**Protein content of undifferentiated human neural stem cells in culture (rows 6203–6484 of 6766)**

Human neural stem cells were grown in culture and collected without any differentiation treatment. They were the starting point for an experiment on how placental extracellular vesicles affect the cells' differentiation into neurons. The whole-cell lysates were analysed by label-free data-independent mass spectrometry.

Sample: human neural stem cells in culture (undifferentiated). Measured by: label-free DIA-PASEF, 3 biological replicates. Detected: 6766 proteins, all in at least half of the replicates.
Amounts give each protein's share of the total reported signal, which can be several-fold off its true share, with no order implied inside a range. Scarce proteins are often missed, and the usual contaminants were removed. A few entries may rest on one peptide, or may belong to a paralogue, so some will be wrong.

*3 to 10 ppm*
- ABHD6 (Monoacylglycerol lipase ABHD6) [Q9BV23]
- ACSF3 (Malonate--CoA ligase ACSF3, mitochondrial) [Q4G176]
- ACVR2B (Activin receptor type-2B) [Q13705]
- ADCY6 (Adenylate cyclase type 6) [O43306]
- ADNP2 (Activity-dependent neuroprotector homeobox protein 2) [Q6IQ32]
- AFTPH (Aftiphilin) [Q6ULP2]
- AHDC1 (Transcription factor Gibbin) [Q5TGY3]
- AMBRA1 (Activating molecule in BECN1-regulated autophagy protein 1) [Q9C0C7]
- ANKRD54 (Ankyrin repeat domain-containing protein 54) [Q6NXT1]
- ANOS1 (Anosmin-1) [P23352]
- ARG1 (Arginase-1) [P05089]
- ARHGAP29 (Rho GTPase-activating protein 29) [Q52LW3]
- ARHGEF4 (Rho guanine nucleotide exchange factor 4) [Q9NR80]
- ARID4A (AT-rich interactive domain-containing protein 4A) [P29374]
- ARL14EP (ARL14 effector protein) [Q8N8R7]
- ARMCX2 (Armadillo repeat-containing X-linked protein 2) [Q7L311]
- ASB3 (Ankyrin repeat and SOCS box protein 3) [Q9Y575]
- ATAD3B (ATPase family AAA domain-containing protein 3B) [Q5T9A4]
- ATF6 (Cyclic AMP-dependent transcription factor ATF-6 alpha) [P18850]
- ATG2B (Autophagy-related protein 2 homolog B) [Q96BY7]
- ATG4C (Cysteine protease ATG4C) [Q96DT6]
- ATXN7L2 (Ataxin-7-like protein 2) [Q5T6C5]
- BACH1 (Transcription regulator protein BACH1) [O14867]
- BARD1 (BRCA1-associated RING domain protein 1) [Q99728]
- BCAS3 (BCAS3 microtubule associated cell migration factor) [Q9H6U6]
- BIRC5 (Baculoviral IAP repeat-containing protein 5) [O15392]
- BLTP3A (Bridge-like lipid transfer protein family member 3A) [Q6BDS2]
- BMP7/BMP5 (Bone morphogenetic protein 7) [P18075]
- BNIP3L (BCL2/adenovirus E1B 19 kDa protein-interacting protein 3-like) [O60238]
- BRPF1 (Peregrin) [P55201]
- BSN (Protein bassoon) [Q9UPA5]
- C19orf25 (UPF0449 protein C19orf25) [Q9UFG5]
- C1orf226 (Uncharacterized protein C1orf226) [A1L170]
- C1QTNF3 (Complement C1q tumor necrosis factor-related protein 3) [Q9BXJ4]
- C2CD2L (Phospholipid transfer protein C2CD2L) [O14523]
- C3orf38 (Uncharacterized protein C3orf38) [Q5JPI3]
- CABLES2 (CDK5 and ABL1 enzyme substrate 2) [Q9BTV7]
- CACNB3 (Voltage-dependent L-type calcium channel subunit beta-3) [P54284]
- CARD8 (Caspase recruitment domain-containing protein 8) [Q9Y2G2]
- CBARP (Voltage-dependent calcium channel beta subunit-associated regulatory protein) [Q8N350]
- CCNC (Cyclin-C) [P24863]
- CDC42EP3 (Cdc42 effector protein 3) [Q9UKI2]
- CDH13 (Cadherin-13) [P55290]
- CDKN2D (Cyclin-dependent kinase 4 inhibitor D) [P55273]
- CDR2L (Cerebellar degeneration-related protein 2-like) [Q86X02]
- CHD9 (Chromodomain-helicase-DNA-binding protein 9) [Q3L8U1]
- CHST3 (Carbohydrate sulfotransferase 3) [Q7LGC8]
- CIAO3 (Cytosolic iron-sulfur assembly component 3) [Q9H6Q4]
- CLASRP (CLK4-associating serine/arginine rich protein) [Q8N2M8]
- CLEC16A (Protein CLEC16A) [Q2KHT3]
- CLIP3 (CAP-Gly domain-containing linker protein 3) [Q96DZ5]
- CLN3 (Battenin) [Q13286]
- CNIH2 (Protein cornichon homolog 2) [Q6PI25]
- CNNM2 (Metal transporter CNNM2) [Q9H8M5]
- COL3A1 (Collagen alpha-1(III) chain) [P02461]
- COMMD1 (COMM domain-containing protein 1) [Q8N668]
- COQ9 (Ubiquinone biosynthesis protein COQ9, mitochondrial) [O75208]
- COX17 (Cytochrome c oxidase copper chaperone) [Q14061]
- CPEB4/CPEB2 (Cytoplasmic polyadenylation element-binding protein 4) [Q17RY0]
- CRLF3 (Cytokine receptor-like factor 3) [Q8IUI8]
- CRYBA1 (Beta-crystallin A3) [P05813]
- CTU1 (Cytoplasmic tRNA 2-thiolation protein 1) [Q7Z7A3]
- CWF19L2 (CWF19-like protein 2) [Q2TBE0]
- DCP1B (mRNA-decapping enzyme 1B) [Q8IZD4]
- DCUN1D4 (DCN1-like protein 4) [Q92564]
- DENND5B (DENN domain-containing protein 5B) [Q6ZUT9]
- DESI2 (Deubiquitinase DESI2) [Q9BSY9]
- DET1 (DET1 homolog) [Q7L5Y6]
- DGKZ (Diacylglycerol kinase zeta) [Q13574]
- DHRS11 (Dehydrogenase/reductase SDR family member 11) [Q6UWP2]
- DKK3 (Dickkopf-related protein 3) [Q9UBP4]
- DNAJB5 (DnaJ homolog subfamily B member 5) [O75953]
- DPF3 (Zinc finger protein DPF3) [Q92784]
- DVL1/DVL1P1 (Segment polarity protein dishevelled homolog DVL-1) [O14640]
- ECD (Protein ecdysoneless homolog) [O95905]
- ECM1 (Extracellular matrix protein 1) [Q16610]
- EDIL3 (EGF-like repeat and discoidin I-like domain-containing protein 3) [O43854]
- EDRF1 (Erythroid differentiation-related factor 1) [Q3B7T1]
- ELAPOR2 (Endosome/lysosome-associated apoptosis and autophagy regulator family member 2) [A8MWY0]
- ELAVL4 (ELAV-like protein 4) [P26378]
- ELF2 (ETS-related transcription factor Elf-2) [Q15723]
- EN1 (Homeobox protein engrailed-1) [Q05925]
- ESS2 (Splicing factor ESS-2 homolog) [Q96DF8]
- FAM110A (Protein FAM110A) [Q9BQ89]
- FAM111B (Serine protease FAM111B) [Q6SJ93]
- FAM114A1 (Protein NOXP20) [Q8IWE2]
- FAM131B (Protein FAM131B) [Q86XD5]
- FAM193A (Protein FAM193A) [P78312]
- FAM193B (Protein FAM193B) [Q96PV7]
- FAM98C (Protein FAM98C) [Q17RN3]
- FBLL1 (RNA 2'-O-methyltransferase FBLL1) [A6NHQ2]
- FBXL7 (F-box/LRR-repeat protein 7) [Q9UJT9]
- FBXO42 (F-box only protein 42) [Q6P3S6]
- GAB1 (GRB2-associated-binding protein 1) [Q13480]
- GCC1 (GRIP and coiled-coil domain-containing protein 1) [Q96CN9]
- GET1 (Guided entry of tail-anchored proteins factor 1) [O00258]
- GLI3 (Transcriptional activator GLI3) [P10071]
- GNG7 (Guanine nucleotide-binding protein G(I)/G(S)/G(O) subunit gamma-7) [O60262]
- GRK6 (G protein-coupled receptor kinase 6) [P43250]
- GRPEL2 (GrpE protein homolog 2, mitochondrial) [Q8TAA5]
- GTF2H1 (General transcription factor IIH subunit 1) [P32780]
- GTPBP3 (5-taurinomethyluridine-[tRNA] synthase subunit GTPB3, mitochondrial) [Q969Y2]
- GYG2 (Glycogenin-2) [O15488]
- HDX (Highly divergent homeobox) [Q7Z353]
- HEPH (Hephaestin) [Q9BQS7]
- HJURP (Holliday junction recognition protein) [Q8NCD3]
- IFT20 (Intraflagellar transport protein 20 homolog) [Q8IY31]
- ING1 (Inhibitor of growth protein 1) [Q9UK53]
- JADE1 (Protein Jade-1) [Q6IE81]
- JADE3 (Protein Jade-3) [Q92613]
- JARID2 (Protein Jumonji) [Q92833]
- KBTBD4 (Kelch repeat and BTB domain-containing protein 4) [Q9NVX7]
- KCMF1 (E3 ubiquitin-protein ligase KCMF1) [Q9P0J7]
- KCTD9 (BTB/POZ domain-containing protein KCTD9) [Q7L273]
- KDELR1 (ER lumen protein-retaining receptor 1) [P24390]
- KDM6A (Lysine-specific demethylase 6A) [O15550]
- KDM6B (Lysine-specific demethylase 6B) [O15054]
- KLF12 (Krueppel-like factor 12) [Q9Y4X4]
- KMT2D (Histone-lysine N-methyltransferase 2D) [O14686]
- KMT5B (Histone-lysine N-methyltransferase KMT5B) [Q4FZB7]
- KPNA5 (Importin subunit alpha-6) [O15131]
- LAMA5 (Laminin subunit alpha-5) [O15230]
- LEPROTL1 (Leptin receptor overlapping transcript-like 1) [O95214]
- LHX5 (LIM/homeobox protein Lhx5) [Q9H2C1]
- LIPG (Endothelial lipase) [Q9Y5X9]
- LOXL2 (Lysyl oxidase homolog 2) [Q9Y4K0]
- LPL (Lipoprotein lipase) [P06858]
- LRIG2 (Leucine-rich repeats and immunoglobulin-like domains protein 2) [O94898]
- LRP6 (Low-density lipoprotein receptor-related protein 6) [O75581]
- LRRC8D (Volume-regulated anion channel subunit LRRC8D) [Q7L1W4]
- LZTS1 (Leucine zipper putative tumor suppressor 1) [Q9Y250]
- MAEA (E3 ubiquitin-protein transferase MAEA) [Q7L5Y9]
- MAF1 (Repressor of RNA polymerase III transcription MAF1 homolog) [Q9H063]
- MAGI2 (Membrane-associated guanylate kinase, WW and PDZ domain-containing protein 2) [Q86UL8]
- MAP7D3 (MAP7 domain-containing protein 3) [Q8IWC1]
- MBD2 (Methyl-CpG-binding domain protein 2) [Q9UBB5]
- MED11 (Mediator of RNA polymerase II transcription subunit 11) [Q9P086]
- METTL15 (12S rRNA N(4)-cytidine methyltransferase METTL15) [A6NJ78]
- METTL17 (Ribosome assembly protein METTL17, mitochondrial) [Q9H7H0]
- Mgu (Uroporphyrinogen-III synthase) [P10746]
- MINDY2 (Ubiquitin carboxyl-terminal hydrolase MINDY-2) [Q8NBR6]
- MMP2 (72 kDa type IV collagenase) [P08253]
- MND1 (Meiotic nuclear division protein 1 homolog) [Q9BWT6]
- MOB3B (MOB kinase activator 3B) [Q86TA1]
- MRAS (Ras-related protein M-Ras) [O14807]
- MRPL30 (Large ribosomal subunit protein uL30m) [Q8TCC3]
- MRPL42 (Large ribosomal subunit protein mL42) [Q9Y6G3]
- MRPL51 (Large ribosomal subunit protein mL51) [Q4U2R6]
- MRTFA (Myocardin-related transcription factor A) [Q969V6]
- MYO10 (Unconventional myosin-X) [Q9HD67]
- NCAN (Neurocan core protein) [O14594]
- NDRG1 (Protein NDRG1) [Q92597]
- NEBL (Nebulette) [O76041]
- NEDD4 (E3 ubiquitin-protein ligase NEDD4) [P46934]
- NEGR1 (Neuronal growth regulator 1) [Q7Z3B1]
- NFKB1 (Nuclear factor NF-kappa-B p105 subunit) [P19838]
- NHERF2 (Na(+)/H(+) exchange regulatory cofactor NHE-RF2) [Q15599]
- NQO2 (Ribosyldihydronicotinamide dehydrogenase [quinone]) [P16083]
- NR2C2AP (Nuclear receptor 2C2-associated protein) [Q86WQ0]
- NRDE2 (Nuclear exosome regulator NRDE2) [Q9H7Z3]
- NRGN (Neurogranin) [Q92686]
- NSMCE2 (E3 SUMO-protein ligase NSE2) [Q96MF7]
- NT5C (5'(3')-deoxyribonucleotidase, cytosolic type) [Q8TCD5]
- NUDT15 (Nucleotide triphosphate diphosphatase NUDT15) [Q9NV35]
- ODF2 (Outer dense fiber protein 2) [Q5BJF6]
- PAFAH2 (Platelet-activating factor acetylhydrolase 2, cytoplasmic) [Q99487]
- PAK3 (Serine/threonine-protein kinase PAK 3) [O75914]
- PALD1 (Paladin) [Q9ULE6]
- PARP16 (Protein mono-ADP-ribosyltransferase PARP16) [Q8N5Y8]
- PARP4 (Protein mono-ADP-ribosyltransferase PARP4) [Q9UKK3]
- PARS2 (Probable proline--tRNA ligase, mitochondrial) [Q7L3T8]
- PASK (PAS domain-containing serine/threonine-protein kinase) [Q96RG2]
- PBLD (Phenazine biosynthesis-like domain-containing protein) [P30039]
- PCGF6 (Polycomb group RING finger protein 6) [Q9BYE7]
- PDE10A (cAMP and cAMP-inhibited cGMP 3',5'-cyclic phosphodiesterase 10A) [Q9Y233]
- PDE4B (3',5'-cyclic-AMP phosphodiesterase 4B) [Q07343]
- PLEKHA1 (Pleckstrin homology domain-containing family A member 1) [Q9HB21]
- PLEKHF2 (Pleckstrin homology domain-containing family F member 2) [Q9H8W4]
- PLEKHG1 (Pleckstrin homology domain-containing family G member 1) [Q9ULL1]
- PLEKHO1 (Pleckstrin homology domain-containing family O member 1) [Q53GL0]
- PLPPR3 (Phospholipid phosphatase-related protein type 3) [Q6T4P5]
- PMAIP1 (Phorbol-12-myristate-13-acetate-induced protein 1) [Q13794]
- POLR3B (DNA-directed RNA polymerase III subunit RPC2) [Q9NW08]
- POMT1 (Protein O-mannosyl-transferase 1) [Q9Y6A1]
- PRKCG (Protein kinase C gamma type) [P05129]
- PRMT2 (Protein arginine N-methyltransferase 2) [P55345]
- PRMT8 (Protein arginine N-methyltransferase 8) [Q9NR22]
- PRTG (Protogenin) [Q2VWP7]
- PSD3 (PH and SEC7 domain-containing protein 3) [Q9NYI0]
- PTOV1 (Prostate tumor-overexpressed gene 1 protein) [Q86YD1]
- PTPRJ (Receptor-type tyrosine-protein phosphatase eta) [Q12913]
- PTPRK (Receptor-type tyrosine-protein phosphatase kappa) [Q15262]
- RAB3IP (Rab-3A-interacting protein) [Q96QF0]
- RALBP1 (RalA-binding protein 1) [Q15311]
- RAP2C (Ras-related protein Rap-2c) [Q9Y3L5]
- RAPGEF1 (Rap guanine nucleotide exchange factor 1) [Q13905]
- RC3H2 (Roquin-2) [Q9HBD1]
- RICTOR (Rapamycin-insensitive companion of mTOR) [Q6R327]
- RIOK2 (Serine/threonine-protein kinase RIO2) [Q9BVS4]
- RIPOR2 (Rho family-interacting cell polarization regulator 2) [Q9Y4F9]
- RLF (Zinc finger protein Rlf) [Q13129]
- RNASEH2C (Ribonuclease H2 subunit C) [Q8TDP1]
- RREB1 (Ras-responsive element-binding protein 1) [Q92766]
- S1PR1 (Sphingosine 1-phosphate receptor 1) [P21453]
- SAC3D1 (SAC3 domain-containing protein 1) [A6NKF1]
- SBF2 (Myotubularin-related protein 13) [Q86WG5]
- SDC3 (Syndecan-3) [O75056]
- SDE2 (Splicing regulator SDE2) [Q6IQ49]
- SENP2 (Sentrin-specific protease 2) [Q9HC62]
- SERAC1 (Protein SERAC1) [Q96JX3]
- SGSH (N-sulphoglucosamine sulphohydrolase) [P51688]
- SH2B1 (SH2B adapter protein 1) [Q9NRF2]
- SH2B2 (SH2B adapter protein 2) [O14492]
- SIKE1 (Suppressor of IKBKE 1) [Q9BRV8]
- SIRPA (Tyrosine-protein phosphatase non-receptor type substrate 1) [P78324]
- SLC29A1 (Equilibrative nucleoside transporter 1) [Q99808]
- SLC30A6 (Zinc transporter 6) [Q6NXT4]
- SLC35E2B (Solute carrier family 35 member E2B) [P0CK96]
- SLC38A2 (Sodium-coupled neutral amino acid symporter 2) [Q96QD8]
- SLC39A11 (Zinc transporter ZIP11) [Q8N1S5]
- SMARCAL1 (SWI/SNF-related matrix-associated actin-dependent regulator of chromatin subfamily A-like protein 1) [Q9NZC9]
- SMCR8 (Guanine nucleotide exchange protein SMCR8) [Q8TEV9]
- SNAPC4 (snRNA-activating protein complex subunit 4) [Q5SXM2]
- SOX13 (Transcription factor SOX-13) [Q9UN79]
- SRSF8 (Serine/arginine-rich splicing factor 8) [Q9BRL6]
- SS18L1 (Calcium-responsive transactivator) [O75177]
- SSBP2 (Single-stranded DNA-binding protein 2) [P81877]
- SSX2IP (Afadin- and alpha-actinin-binding protein) [Q9Y2D8]
- ST18 (Suppression of tumorigenicity 18 protein) [O60284]
- STARD4 (StAR-related lipid transfer protein 4) [Q96DR4]
- STX2 (Syntaxin-2) [P32856]
- SUGCT (Succinyl-CoA:glutarate CoA-transferase) [Q9HAC7]
- SUPT20H (Transcription factor SPT20 homolog) [Q8NEM7]
- SYBU (Syntabulin) [Q9NX95]
- TACR1 (Substance-P receptor) [P25103]
- TBL1X (F-box-like/WD repeat-containing protein TBL1X) [O60907]
- TCF3 (Transcription factor E2-alpha) [P15923]
- THEM4 (Acyl-coenzyme A thioesterase THEM4) [Q5T1C6]
- TIPIN (TIMELESS-interacting protein) [Q9BVW5]
- TLK2 (Serine/threonine-protein kinase tousled-like 2) [Q86UE8]
- TMEFF1 (Tomoregulin-1) [Q8IYR6]
- TMEM168 (Transmembrane protein 168) [Q9H0V1]
- TMEM179B (Transmembrane protein 179B) [Q7Z7N9]
- TOPBP1 (DNA topoisomerase 2-binding protein 1) [Q92547]
- TPRG1L (Tumor protein p63-regulated gene 1-like protein) [Q5T0D9]
- TRAK1 (Trafficking kinesin-binding protein 1) [Q9UPV9]
- TRAPPC12 (Trafficking protein particle complex subunit 12) [Q8WVT3]
- TRIM4 (E3 ubiquitin-protein ligase TRIM4) [Q9C037]
- TRIM44 (Tripartite motif-containing protein 44) [Q96DX7]
- TSPAN9 (Tetraspanin-9) [O75954]
- TSPYL4 (Testis-specific Y-encoded-like protein 4) [Q9UJ04]
- TSR2 (Pre-rRNA-processing protein TSR2 homolog) [Q969E8]
- TTYH2 (Protein tweety homolog 2) [Q9BSA4]
- TUFT1 (Tuftelin) [Q9NNX1]
- TYW5 (tRNA wybutosine-synthesizing protein 5) [A2RUC4]
- UBXN2B (UBX domain-containing protein 2B) [Q14CS0]
- USP1 (Ubiquitin carboxyl-terminal hydrolase 1) [O94782]
- USP16 (Ubiquitin carboxyl-terminal hydrolase 16) [Q9Y5T5]
- USP25 (Ubiquitin carboxyl-terminal hydrolase 25) [Q9UHP3]
- USP32 (Ubiquitin carboxyl-terminal hydrolase 32) [Q8NFA0]
- VCAN (Versican core protein) [P13611]
- WDR91 (WD repeat-containing protein 91) [A4D1P6]
- ZBTB33 (Transcriptional regulator Kaiso) [Q86T24]
- ZC3H8 (Zinc finger CCCH domain-containing protein 8) [Q8N5P1]
- ZCRB1 (Zinc finger CCHC-type and RNA-binding motif-containing protein 1) [Q8TBF4]
- ZFC3H1 (Zinc finger C3H1 domain-containing protein) [O60293]
- ZFP64 (Zinc finger protein 64) [Q9NTW7]
- ZMAT4 (Zinc finger matrin-type protein 4) [Q9H898]
- ZNF106 (Zinc finger protein 106) [Q9H2Y7]
- ZNF121 (Zinc finger protein 121) [P58317]
- ZNF217 (Zinc finger protein 217) [O75362]
- ZNF22 (Zinc finger protein 22) [P17026]
- ZNF324 (Zinc finger protein 324A) [O75467]
- ZNF330 (Zinc finger protein 330) [Q9Y3S2]
- ZNF502 (Zinc finger protein 502) [Q8TBZ5]
- ZNF536 (Zinc finger protein 536) [O15090]
- ZNF622 (Cytoplasmic 60S subunit biogenesis factor ZNF622) [Q969S3]
- ZNF652 (Zinc finger protein 652) [Q9Y2D9]
- ZNF664 (Zinc finger protein 664) [Q8N3J9]
- ZNF740 (Zinc finger protein 740) [Q8NDX6]
- ZNG1B/ZNG1A (Zinc-regulated GTPase metalloprotein activator 1B) [Q8IUF1]
- ZSWIM8 (Zinc finger SWIM domain-containing protein 8) [A7E2V4]